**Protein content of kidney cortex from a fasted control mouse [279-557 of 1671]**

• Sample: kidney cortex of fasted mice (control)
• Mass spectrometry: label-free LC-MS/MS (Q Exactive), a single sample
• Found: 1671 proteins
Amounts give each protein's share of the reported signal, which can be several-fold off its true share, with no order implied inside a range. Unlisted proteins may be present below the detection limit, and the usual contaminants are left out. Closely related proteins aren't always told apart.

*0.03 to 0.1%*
• Broad substrate specificity ATP-binding cassette transporter ABCG2 (Abcg2) [Q7TMS5]
• 3-ketoacyl-CoA thiolase B, peroxisomal (Acaa1b) [Q8VCH0]
• Acyl-CoA dehydrogenase family member 10 (Acad10) [Q8K370]
• Acyl-CoA dehydrogenase family member 11 (Acad11/Rnf2) [Q80XL6]
• Complex I assembly factor ACAD9, mitochondrial (Acad9) [Q8JZN5]
• Acetyl-CoA acetyltransferase, cytosolic (Acat2) [Q8CAY6]
• Acyl-coenzyme A thioesterase 13 (Acot13) [Q9CQR4]
• Long-chain-fatty-acid--CoA ligase 1 (Acsl1/Acsl5) [P41216]
• Hydroxyacid-oxoacid transhydrogenase, mitochondrial (Adhfe1) [Q8R0N6]
• Alanine--glyoxylate aminotransferase 2, mitochondrial (Agxt2) [Q3UEG6]
• GTP:AMP phosphotransferase AK3, mitochondrial (Ak3) [Q9WTP7]
• Adenylate kinase 4, mitochondrial (Ak4) [Q9WUR9]
• Aldehyde dehydrogenase family 3 member A2 (Aldh3a2/Plekhd1/Aldh3a1) [P47740]
• Succinate-semialdehyde dehydrogenase, mitochondrial (Aldh5a1) [Q8BWF0]
• Annexin A2 (Anxa2) [P07356]
• Annexin A5 (Anxa5) [P48036]
• AP-1 complex subunit beta-1 (Ap1b1/Wapl) [O35643]
• Apolipoprotein A-I (Apoa1/Dync1i1) [Q00623]
• Copper transport protein ATOX1 (Atox1) [O08997]
• Sarcoplasmic/endoplasmic reticulum calcium ATPase 2 (Atp2a2/Atp2a3/Atp2a1) [O55143]
• ATP synthase F(0) complex subunit e, mitochondrial (Atp5me) [Q06185]
• ATP synthase F(0) complex subunit g, mitochondrial (Atp5mg) [Q9CPQ8]
• V-type proton ATPase subunit E 1 (Atp6v1e1/Atp6v1e2) [P50518]
• V-type proton ATPase subunit H (Atp6v1h) [Q8BVE3]
• Branched-chain-amino-acid aminotransferase, mitochondrial (Bcat2) [O35855]
• D-beta-hydroxybutyrate dehydrogenase, mitochondrial (Bdh1) [Q80XN0]
• Dehydrogenase/reductase SDR family member 6 (Bdh2) [Q8JZV9]
• Complement component 1 Q subcomponent-binding protein, mitochondrial (C1qbp) [O35658]
• Calnexin (Canx) [P35564]
• Cytidine deaminase (Cda) [P56389]
• CDGSH iron-sulfur domain-containing protein 1 (Cisd1) [Q91WS0]
• Creatine kinase U-type, mitochondrial (Ckmt1/Ckmt2) [P30275]
• Chloride intracellular channel protein 1 (Clic1) [Q9Z1Q5]
• Chloride intracellular channel protein 4 (Clic4/Clic6) [Q9QYB1]
• Collectrin (Cltrn) [Q9ESG4]
• Citramalyl-CoA lyase, mitochondrial (Clybl) [Q8R4N0]
• Carboxymethylenebutenolidase homolog (Cmbl) [Q8R1G2]
• Bifunctional coenzyme A synthase (Coasy) [Q9DBL7]
• Catechol O-methyltransferase (Comt) [O88587]
• Coactosin-like protein (Cotl1) [Q9CQI6]
• Carnitine O-palmitoyltransferase 1, liver isoform (Cpt1a) [P97742]
• Peroxisomal carnitine O-octanoyltransferase (Crot) [Q9DC50]
• Cystathionine gamma-lyase (Cth) [Q8VCN5]
• Lysosomal protective protein (Ctsa) [P16675]
• Cathepsin D (Ctsd) [P18242]
• Pro-cathepsin H (Ctsh) [P49935]
• NADH-cytochrome b5 reductase 3 (Cyb5r3) [Q9DCN2]
• Cytochrome P450 2E1 (Cyp2e1/Slfn14) [Q05421]
• Cytochrome P450 2J5 (Cyp2j5/Cyp2j6/Atpaf1) [O54749]
• D-amino-acid oxidase (Dao) [P18894]
• Lipoamide acyltransferase component of branched-chain alpha-keto acid dehydrogenase complex, mitochondrial (Dbt) [P53395]
• N(G),N(G)-dimethylarginine dimethylaminohydrolase 1 (Ddah1) [Q9CWS0]
• D-glutamate cyclase, mitochondrial (Dglucy) [Q8BH86]
• Dimethylglycine dehydrogenase, mitochondrial (Dmgdh) [Q9DBT9]
• Cytoplasmic dynein 1 heavy chain 1 (Dync1h1/Brs3) [Q9JHU4]
• Eukaryotic translation initiation factor 5A-1 (Eif5a/Eif5a2) [P63242]
• Ectonucleoside triphosphate diphosphohydrolase 5 (Entpd5) [Q9WUZ9]
• Filamin-A (Flna) [Q8BTM8]
• Sodium/potassium-transporting ATPase subunit gamma (Fxyd2) [Q04646]
• Galactose mutarotase (Galm) [Q8K157]
• Guanine nucleotide-binding protein G(I)/G(S)/G(T) subunit beta-2 (Gnb2) [P62880]
• Aspartate aminotransferase, cytoplasmic (Got1) [P05201]
• Glutathione synthetase (Gss) [P51855]
• Glutathione S-transferase kappa 1 (Gstk1) [Q9DCM2]
• Glutathione S-transferase theta-2 (Gstt2) [Q61133]
• Histone H3.3C (H3-5) [P02301]
• 3-hydroxyisobutyryl-CoA hydrolase, mitochondrial (Hibch) [Q8QZS1]
• High mobility group protein B1 (Hmgb1) [P63158]
• Hydroxymethylglutaryl-CoA lyase, mitochondrial (Hmgcl/Hmgcll1) [P38060]
• Heterogeneous nuclear ribonucleoprotein A3 (Hnrnpa3) [Q8BG05]
• Heterogeneous nuclear ribonucleoprotein L (Hnrnpl) [Q8R081]
• Heterogeneous nuclear ribonucleoprotein U (Hnrnpu) [Q8VEK3]
• Heat shock 70 kDa protein 4 (Hspa4) [Q61316]
• Hydroxylysine kinase (Hykk) [Q5U5V2]
• Isoamyl acetate-hydrolyzing esterase 1 homolog (Iah1) [Q9DB29]
• Isocitrate dehydrogenase [NAD] subunit gamma 1, mitochondrial (Idh3g) [P70404]
• Kynurenine--oxoglutarate transaminase 3 (Kyat3) [Q71RI9]
• Mitochondrial proton/calcium exchanger protein (Letm1) [Q9Z2I0]
• Legumain (Lgmn) [O89017]
• Lon protease homolog, mitochondrial (Lonp1/Hpse2) [Q8CGK3]
• Leucine-rich PPR motif-containing protein, mitochondrial (Lrpprc/Sec16b) [Q6PB66]
• Acyl-protein thioesterase 1 (Lypla1) [P97823]
• Methylcrotonoyl-CoA carboxylase beta chain, mitochondrial (Mccc2) [Q3ULD5]
• Methyltransferase-like 26 (Mettl26) [Q9DCS2]
• Inositol oxygenase (Miox) [Q9QXN5]
• 55 kDa erythrocyte membrane protein (Mpp1) [P70290]
• Moesin (Msn/Nf2) [P26041]
• Mitochondrial carrier homolog 2 (Mtch2) [Q791V5]
• Cytochrome c oxidase subunit 1 (Mtco1) [P00397]
• NADH dehydrogenase [ubiquinone] 1 alpha subcomplex subunit 12 (Ndufa12) [Q7TMF3]
• NADH dehydrogenase [ubiquinone] 1 alpha subcomplex subunit 13 (Ndufa13) [Q9ERS2]
• Cytochrome c oxidase subunit NDUFA4 (Ndufa4) [Q62425]
• NADH dehydrogenase [ubiquinone] 1 alpha subcomplex subunit 5 (Ndufa5) [Q9CPP6]
• NADH dehydrogenase [ubiquinone] 1 alpha subcomplex subunit 8 (Ndufa8) [Q9DCJ5]
• Acyl carrier protein, mitochondrial (Ndufab1) [Q9CR21]
• NADH dehydrogenase [ubiquinone] 1 beta subcomplex subunit 10 (Ndufb10) [Q9DCS9]
• NADH dehydrogenase [ubiquinone] 1 beta subcomplex subunit 4 (Ndufb4) [Q9CQC7]
• NADH dehydrogenase [ubiquinone] iron-sulfur protein 3, mitochondrial (Ndufs3) [Q9DCT2]
• NADH dehydrogenase [ubiquinone] iron-sulfur protein 6, mitochondrial (Ndufs6) [P52503]
• NADH dehydrogenase [ubiquinone] flavoprotein 2, mitochondrial (Ndufv2) [Q9D6J6]
• Deaminated glutathione amidase (Nit1) [Q8VDK1]
• 5-oxoprolinase (Oplah) [Q8K010]
• Phenylalanine-4-hydroxylase (Pah) [P16331]
• Bifunctional 3'-phosphoadenosine 5'-phosphosulfate synthase 2 (Papss2) [O88428]
• Parkinson disease protein 7 homolog (Park7) [Q99LX0]
• Phenazine biosynthesis-like domain-containing protein 1 (Pbld1) [Q9DCG6]
• Poly(rC)-binding protein 1 (Pcbp1) [P60335]
• PDZK1-interacting protein 1 (Pdzk1ip1) [Q9CQH0]
• 6-phosphogluconate dehydrogenase, decarboxylating (Pgd/Ceacam5) [Q9DCD0]
• Phosphoglucomutase-1 (Pgm1/Pgm5) [Q9D0F9]
• Prohibitin-2 (Phb2) [O35129]
• Purine nucleoside phosphorylase (Pnp) [P23492]
• NADPH--cytochrome P450 reductase (Por) [P37040]
• Inorganic pyrophosphatase 2, mitochondrial (Ppa2) [Q91VM9]
• Peptidyl-prolyl cis-trans isomerase B (Ppib) [P24369]
• Peroxiredoxin-2 (Prdx2) [Q61171]
• Proline dehydrogenase 1, mitochondrial (Prodh) [Q9WU79]
• Dihydropteridine reductase (Qdpr) [Q8BVI4]
• Small ribosomal subunit protein RACK1 (Rack1) [P68040]
• Radixin (Rdx/Irag1) [P26043]
• Ribonuclease inhibitor (Rnh1) [Q91VI7]
• Large ribosomal subunit protein uL10 (Rplp0) [P14869]
• Large ribosomal subunit protein P2 (Rplp2) [P99027]
• Dolichyl-diphosphooligosaccharide--protein glycosyltransferase subunit 1 (Rpn1) [Q91YQ5]
• Small ribosomal subunit protein eS7 (Rps7) [P62082]
• Small ribosomal subunit protein uS2 (Rpsa) [P14206]
• Secernin-2 (Scrn2) [Q8VCA8]
• Serine protease inhibitor A3K (Serpina3k/Serpina3c/Serpina3m/…) [P07759]
• Mitochondrial dicarboxylate carrier (Slc25a10) [Q9QZD8]
• Mitochondrial 2-oxoglutarate/malate carrier protein (Slc25a11/Baz2a) [Q9CR62]
• Electrogenic aspartate/glutamate antiporter SLC25A12, mitochondrial (Slc25a12) [Q8BH59]
• ADP/ATP translocase 1 (Slc25a4) [P48962]
• Amino acid transporter heavy chain SLC3A1 (Slc3a1) [Q91WV7]
• Amino acid transporter heavy chain SLC3A2 (Slc3a2) [P10852]
• Sodium/glucose cotransporter 2 (Slc5a2) [Q923I7]
• Sepiapterin reductase (Spr) [Q64105]
• Sulfide:quinone oxidoreductase, mitochondrial (Sqor) [Q9R112]
• Sulfite oxidase, mitochondrial (Suox) [Q8R086]
• Sushi domain-containing protein 2 (Susd2) [Q9DBX3]
• Transaldolase (Taldo1/Abcc6) [Q93092]
• Protein-glutamine gamma-glutamyltransferase 2 (Tgm2) [P21981]
• Tropomyosin alpha-3 chain (Tpm3) [P21107]
• Tripeptidyl-peptidase 1 (Tpp1) [O89023]
• Heat shock protein 75 kDa, mitochondrial (Trap1) [Q9CQN1]
• Thiosulfate sulfurtransferase (Tst/Pkd1) [P52196]
• Ubiquitin-like modifier-activating enzyme 1 (Uba1/Uba1y) [Q02053]
• UDP-glucose 6-dehydrogenase (Ugdh) [O70475]
• Cytochrome b-c1 complex subunit 7 (Uqcrb) [Q9D855]
• Vimentin (Vim/Prph) [P20152]
• von Willebrand factor A domain-containing protein 8 (Vwa8) [Q8CC88]
• WD repeat-containing protein 1 (Wdr1) [O88342]
• 14-3-3 protein beta/alpha (Ywhab) [Q9CQV8]
• 14-3-3 protein theta (Ywhaq) [P68254]

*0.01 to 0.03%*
• 3-ketoacyl-CoA thiolase A, peroxisomal (Acaa1a) [Q921H8]
• Isobutyryl-CoA dehydrogenase, mitochondrial (Acad8) [Q9D7B6]
• Short/branched chain specific acyl-CoA dehydrogenase, mitochondrial (Acadsb) [Q9DBL1]
• Acetyl-coenzyme A thioesterase (Acot12) [Q9DBK0]
• Acyl-coenzyme A thioesterase 2, mitochondrial (Acot2) [Q9QYR9]
• Peroxisomal acyl-coenzyme A oxidase 2 (Acox2) [Q9QXD1]
• Actin-related protein 3 (Actr3/Actr3b) [Q99JY9]
• Adenosine kinase (Adk) [P55264]
• Alpha-2-HS-glycoprotein (Ahsg) [P29699]
• Delta-aminolevulinic acid dehydratase (Alad) [P10518]
• Acidic leucine-rich nuclear phosphoprotein 32 family member A (Anp32a/Ptpn2) [O35381]
• Annexin A4 (Anxa4) [P97429]
• Annexin A6 (Anxa6) [P14824]
• AP-2 complex subunit alpha-2 (Ap2a2) [P17427]
• Acylamino-acid-releasing enzyme (Apeh/Cfap74) [Q8R146]
• Actin-related protein 2/3 complex subunit 2 (Arpc2) [Q9CVB6]
• V-type proton ATPase 116 kDa subunit a 4 (Atp6v0a4) [Q920R6]
• V-type proton ATPase subunit d 1 (Atp6v0d1) [P51863]
• V-type proton ATPase subunit G 1 (Atp6v1g1) [Q9CR51]
• 2-oxoisovalerate dehydrogenase subunit alpha, mitochondrial (Bckdha) [P50136]
• Adenylyl cyclase-associated protein 1 (Cap1) [P40124]
• F-actin-capping protein subunit alpha-2 (Capza2) [P47754]
• Carbonyl reductase [NADPH] 1 (Cbr1) [P48758]
• T-complex protein 1 subunit beta (Cct2) [P80314]
• CD81 antigen (Cd81) [P35762]
• Cell division control protein 42 homolog (Cdc42/Rhoq) [P60766]
• MICOS complex subunit Mic19 (Chchd3) [Q9CRB9]
• UMP-CMP kinase (Cmpk1) [Q9DBP5]
• Protein canopy homolog 2 (Cnpy2) [Q9QXT0]
• Ubiquinone biosynthesis protein COQ9, mitochondrial (Coq9) [Q8K1Z0]
• Cytochrome c oxidase subunit 6C (Cox6c) [Q9CPQ1]
• Cysteine sulfinic acid decarboxylase (Csad) [Q9DBE0]
• Cysteine and glycine-rich protein 1 (Csrp1) [P97315]
• Cysteine and glycine-rich protein 2 (Csrp2) [P97314]
• Cystatin-B (Cstb) [Q62426]
• Catenin alpha-1 (Ctnna1) [P26231]
• Cathepsin Z (Ctsz) [Q9WUU7]
• Cytochrome P450 4A10 (Cyp4a10) [O88833]
• Dolichyl-diphosphooligosaccharide--protein glycosyltransferase 48 kDa subunit (Ddost) [O54734]
• 2-oxoadipate dehydrogenase complex component E1 (Dhtkd1) [A2ATU0]
• Dihydropyrimidinase-related protein 2 (Dpysl2/Dpysl4/Crmp1) [O08553]
• Destrin (Dstn) [Q9R0P5]
• Enoyl-CoA hydratase domain-containing protein 2, mitochondrial (Echdc2) [Q3TLP5]
• Enoyl-CoA delta isomerase 3, peroxisomal (Eci3) [Q78JN3]
• Elongation factor 1-gamma (Eef1g) [Q9D8N0]
• Fatty acid-binding protein, adipocyte (Fabp4) [P04117]
• Four and a half LIM domains protein 1 (Fhl1) [P97447]
• Neutral alpha-glucosidase AB (Ganab) [Q8BHN3]
• Growth arrest-specific protein 2 (Gas2) [P11862]
• Lactoylglutathione lyase (Glo1) [Q9CPU0]
• Glyoxalase domain-containing protein 4 (Glod4) [Q9CPV4]
• Glutaminase kidney isoform, mitochondrial (Gls/Gls2) [D3Z7P3]
• Ganglioside GM2 activator (Gm2a) [Q60648]
• Guanine nucleotide-binding protein G(I)/G(S)/G(T) subunit beta-1 (Gnb1/Nup43/Gnb3) [P62874]
• Progranulin (Grn) [P28798]
• Gelsolin (Gsn) [P13020]
• Glutathione S-transferase A3 (Gsta3) [P30115]
• Glutathione S-transferase theta-1 (Gstt1) [Q64471]
• Glutathione S-transferase theta-3 (Gstt3/Dnah17) [Q99L20]
• 3-hydroxyanthranilate 3,4-dioxygenase (Haao) [Q78JT3]
• Hexokinase-1 (Hk1/Hkdc1) [P17710]
• Estradiol 17-beta-dehydrogenase 11 (Hsd17b11/Hsd17b13) [Q9EQ06]
• Isoleucine--tRNA ligase, mitochondrial (Iars2) [Q8BIJ6]
• Ig gamma-1 chain C region secreted form (Ighg1) [P01868]
• Immunoglobulin kappa constant (Igkc) [P01837]
• Integrin beta-1 (Itgb1) [P09055]
• Kynurenine 3-monooxygenase (Kmo) [Q91WN4]
• L-2-hydroxyglutarate dehydrogenase, mitochondrial (L2hgdh) [Q91YP0]
• Prelamin-A/C (Lmna) [P48678]
• Meprin A subunit beta (Mep1b) [Q61847]
• Methylmalonyl-CoA mutase, mitochondrial (Mmut) [P16332]
• Mitochondrial pyruvate carrier 1 (Mpc1) [P63030]
• Mitochondrial pyruvate carrier 2 (Mpc2/Mepce) [Q9D023]
• Major urinary protein 18 (Mup18/Mup17/Mup1/…) [A2BIM8]
• Myosin-10 (Myh10) [Q61879]
• Unconventional myosin-Ic (Myo1c) [Q9WTI7]
• Unconventional myosin-VI (Myo6) [Q64331]
• Nicotinamide phosphoribosyltransferase (Nampt) [Q99KQ4]
• Napsin-A (Napsa) [O09043]
• NAD(P)H-hydrate epimerase (Naxe) [Q8K4Z3]
• Nucleolin (Ncl) [P09405]
• NADH dehydrogenase [ubiquinone] 1 beta subcomplex subunit 11, mitochondrial (Ndufb11) [O09111]
• NADH dehydrogenase [ubiquinone] 1 beta subcomplex subunit 5, mitochondrial (Ndufb5) [Q9CQH3]
• NADH dehydrogenase [ubiquinone] 1 beta subcomplex subunit 8, mitochondrial (Ndufb8) [Q9D6J5]
• NADH dehydrogenase [ubiquinone] iron-sulfur protein 4, mitochondrial (Ndufs4) [Q9CXZ1]
• NADH dehydrogenase [ubiquinone] iron-sulfur protein 5 (Ndufs5) [Q99LY9]
• NADH dehydrogenase [ubiquinone] iron-sulfur protein 7, mitochondrial (Ndufs7) [Q9DC70]
• Nidogen-1 (Nid1) [P10493]
• Nucleoside diphosphate kinase A (Nme1) [P15532]
• N-acetylneuraminate lyase (Npl) [Q9DCJ9]
• Ornithine aminotransferase, mitochondrial (Oat) [P29758]
• Pterin-4-alpha-carbinolamine dehydratase (Pcbd1) [P61458]
• Pyridoxal kinase (Pdxk) [Q8K183]
• Phosphoglycerate mutase 2 (Pgam2) [O70250]
• Pyridoxal phosphate homeostasis protein (Plpbp) [Q9Z2Y8]
• Plastin-1 (Pls1) [Q3V0K9]
• Plastin-3 (Pls3) [Q99K51]
• Serine/threonine-protein phosphatase 2A 65 kDa regulatory subunit A alpha isoform (Ppp2r1a/Ppp2r1b) [Q76MZ3]
• Polypyrimidine tract-binding protein 1 (Ptbp1) [P17225]
• Pregnancy zone protein (Pzp) [Q61838]
• Nicotinate-nucleotide pyrophosphorylase [carboxylating] (Qprt) [Q91X91]
• Ras-related protein Rab-14 (Rab14/Rab33b) [Q91V41]
• Ras-related protein Rab-1A (Rab1a) [P62821]
• Ras-related protein Rab-7a (Rab7a) [P51150]
• Ras-related C3 botulinum toxin substrate 1 (Rac1/Rac3/Rac2) [P63001]
• GTP-binding nuclear protein Ran (Ran/Rasl2-9) [P62827]
• Renin-1 (Ren1) [P06281]
• Large ribosomal subunit protein uL11 (Rpl12) [P35979]
• Large ribosomal subunit protein P1 (Rplp1/Ralgapa1) [P47955]
• Dolichyl-diphosphooligosaccharide--protein glycosyltransferase subunit 2 (Rpn2) [Q9DBG6]
• Small ribosomal subunit protein uS3 (Rps3) [P62908]
• Succinate dehydrogenase cytochrome b560 subunit, mitochondrial (Sdhc) [Q9CZB0]
• Serine hydroxymethyltransferase, cytosolic (Shmt1) [P50431]
• Solute carrier family 22 member 12 (Slc22a12) [Q8CFZ5]
• Multidrug and toxin extrusion protein 1 (Slc47a1) [Q8K0H1]
• Sulfotransferase 1C2 (Sult1c2) [Q9D939]
• Tropomyosin alpha-4 chain (Tpm4) [Q6IRU2]
• Translationally-controlled tumor protein (Tpt1) [P63028]
• Tubulin beta-4B chain (Tubb4b/Tubb1) [P68372]
• Tubulin beta-5 chain (Tubb5) [P99024]
• Thioredoxin reductase 1, cytoplasmic (Txnrd1) [Q9JMH6]
• UTP--glucose-1-phosphate uridylyltransferase (Ugp2) [Q91ZJ5]
• Cytochrome b-c1 complex subunit 9 (Uqcr10/Suz12) [Q8R1I1]
• Cytochrome b-c1 complex subunit 8 (Uqcrq) [Q9CQ69]
• Non-selective voltage-gated ion channel VDAC3 (Vdac3) [Q60931]
• Vacuolar protein sorting-associated protein 35 (Vps35) [Q9EQH3]